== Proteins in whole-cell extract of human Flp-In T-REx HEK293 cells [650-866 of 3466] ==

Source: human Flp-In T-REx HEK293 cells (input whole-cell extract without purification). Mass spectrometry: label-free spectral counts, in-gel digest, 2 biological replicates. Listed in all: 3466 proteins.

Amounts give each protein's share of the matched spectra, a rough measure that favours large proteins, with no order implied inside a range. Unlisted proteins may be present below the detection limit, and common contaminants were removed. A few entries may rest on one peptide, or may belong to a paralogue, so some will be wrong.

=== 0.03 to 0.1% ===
- AARS2 [Q5JTZ9]
- ABCF2 [Q9UG63]
- ACO1 [P21399]
- ACTR3 [P61158]
- ADD1 [P35611]
- ADNP [Q9H2P0]
- ADSL [P30566]
- ADSS2 [P30520]
- AFDN [P55196]
- AHSA1 [O95433]
- AK2 [P54819]
- ALDOC [P09972]
- ANKHD1 [Q8IWZ3]
- ANKRD17 [O75179]
- ANP32B [Q92688]
- ANXA2P2 [A6NMY6]
- ANXA7 [P20073]
- ARF4 [P18085]
- ATAD3A [Q9NVI7]
- ATP2A3 [Q93084]
- ATP2B1 [P20020]
- ATXN2L [Q8WWM7]
- BSG [P35613]
- CA2 [P00918]
- CACYBP [Q9HB71]
- CAPZB [P47756]
- CARM1 [Q86X55]
- CBR1 [P16152]
- CCAR1 [Q8IX12]
- CCT6B [Q92526]
- CHERP [Q8IWX8]
- CKMT1A [P12532]
- CLINT1 [Q14677]
- CPSF2 [Q9P2I0]
- CPSF6 [Q16630]
- CSNK2A1 [P68400]
- CSTF3 [Q12996]
- CTH [P32929]
- CTNND1 [O60716]
- CUL4A [Q13619]
- DDOST [P39656]
- DDX20 [Q9UHI6]
- DEK [P35659]
- DNAAF5 [Q86Y56]
- DNM1L [O00429]
- DRG1 [Q9Y295]
- DYNC1I2 [Q13409]
- DYNC1LI1 [Q9Y6G9]
- EEA1 [Q15075]
- EEF1D [P29692]
- EIF3D [O15371]
- EIF5A [P63241]
- EPB41 [P11171]
- ERO1A [Q96HE7]
- ESD [P10768]
- ESYT2 [A0FGR8]
- ETFA [P13804]
- FH [P07954]
- FHL1 [Q13642]
- FLNC [Q14315]
- FSCN1 [Q16658]
- FUBP3 [Q96I24]
- GEMIN4 [P57678]
- GLUD2 [P49448]
- GTF3C4 [Q9UKN8]
- H2AC21 [Q8IUE6]
- H2AC25 [Q7L7L0]
- H2AC4 [P04908]
- H2AC7 [P20671]
- HACD3 [Q9P035]
- HARS1 [P12081]
- HDAC2 [Q92769]
- HM13 [Q8TCT9]
- HMGB1 [P09429]
- HNRNPAB [Q99729]
- HNRNPH3 [P31942]
- IDH2 [P48735]
- IPO11 [Q9UI26]
- IPO8 [O15397]
- KIF5C [O60282]
- LUC7L2 [Q9Y383]
- MAPRE1 [Q15691]
- MAT2A [P31153]
- MIA3 [Q5JRA6]
- MMS19 [Q96T76]
- MOGS [Q13724]
- MTA1 [Q13330]
- MTDH [Q86UE4]
- NAA25 [Q14CX7]
- NAP1L1 [P55209]
- NCAPG [Q9BPX3]
- NCKAP1 [Q9Y2A7]
- NEK9 [Q8TD19]
- NHLRC2 [Q8NBF2]
- NME2P1 [O60361]
- NMT1 [P30419]
- NPEPPSL1 [A6NEC2]
- NUDT5 [Q9UKK9]
- NUP214 [P35658]
- OGA [O60502]
- OGDH [Q02218]
- OXCT1 [P55809]
- PCK2 [Q16822]
- PDHA1 [P08559]
- PEBP1 [P30086]
- PELP1 [Q8IZL8]
- PEPD [P12955]
- PGAM4 [Q8N0Y7]
- PITPNB [P48739]
- PKN2 [Q16513]
- PMPCA [Q10713]
- PNN [Q9H307]
- PPAT [Q06203]
- PPM1G [O15355]
- PRRC2A [P48634]
- PRRC2C [Q9Y520]
- PSMA7 [O14818]
- PSMC1 [P62191]
- PSMC6 [P62333]
- PSMD7 [P51665]
- PSPC1 [Q8WXF1]
- PYCR1 [P32322]
- PYGM [P11217]
- RAB1C [Q92928]
- RAB2A [P61019]
- RBM39 [Q14498]
- RBMX [P38159]
- RGPD4 [Q7Z3J3]
- RIF1 [Q5UIP0]
- RNF40 [O75150]
- RO60 [P10155]
- RPS27A [P62979]
- SACM1L [Q9NTJ5]
- SAMHD1 [Q9Y3Z3]
- SAMM50 [Q9Y512]
- SART1 [O43290]
- SEC23IP [Q9Y6Y8]
- SEC61A1 [P61619]
- SEPTIN11 [Q9NVA2]
- SEPTIN2 [Q15019]
- SFXN1 [Q9H9B4]
- SIN3A [Q96ST3]
- SLC25A10 [Q9UBX3]
- SMARCC2 [Q8TAQ2]
- SMCHD1 [A6NHR9]
- SNRPD1 [P62314]
- SORD [Q00796]
- SPAG9 [O60271]
- SRRM1 [Q8IYB3]
- SRRM2 [Q9UQ35]
- SSRP1 [Q08945]
- ST13 [P50502]
- STAG2 [Q8N3U4]
- STOML2 [Q9UJZ1]
- SUPT6H [Q7KZ85]
- TECR [Q9NZ01]
- THOP1 [P52888]
- TIMM44 [O43615]
- TLN2 [Q9Y4G6]
- TOMM40 [O96008]
- TP53BP1 [Q12888]
- TXLNA [P40222]
- UBA52 [P62987]
- UBB [P0CG47]
- UBC [P0CG48]
- UBR5 [O95071]
- UMPS [P11172]
- VAT1 [Q99536]
- XPO7 [Q9UIA9]
- YBX3 [P16989]
- YWHAH [Q04917]
- ZMPSTE24 [O75844]

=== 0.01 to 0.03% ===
- AP1M1 [Q9BXS5]
- ARF5 [P84085]
- ATP4A [P20648]
- ATXN10 [Q9UBB4]
- BAG6 [P46379]
- CAPRIN1 [Q14444]
- COLGALT1 [Q8NBJ5]
- CORO1B [Q9BR76]
- CORO1C [Q9ULV4]
- CPSF3 [Q9UKF6]
- CUL3 [Q13618]
- DPYSL2 [Q16555]
- ELAC2 [Q9BQ52]
- ELAVL1 [Q15717]
- GFM1 [Q96RP9]
- GLRX3 [O76003]
- HAT1 [O14929]
- KIF5A [Q12840]
- KIFBP [Q96EK5]
- MDC1 [Q14676]
- MTCH2 [Q9Y6C9]
- MYO6 [Q9UM54]
- NACA [E9PAV3]
- NRDC [O43847]
- NUP133 [Q8WUM0]
- PAPOLA [P51003]
- PARK7 [Q99497]
- PGAM2 [P15259]
- POLR3A [O14802]
- PRPF40A [O75400]
- PSIP1 [O75475]
- RAB14 [P61106]
- RAB8A [P61006]
- RGPD8 [O14715]
- RRP12 [Q5JTH9]
- SEPTIN9 [Q9UHD8]
- SF1 [Q15637]
- SLC25A11 [Q02978]
- SMARCA1 [P28370]
- TNPO2 [O14787]
- TUBAL3 [A6NHL2]
- USP39 [Q53GS9]
- VPS26A [O75436]
- XRN2 [Q9H0D6]
- ZNF638 [Q14966]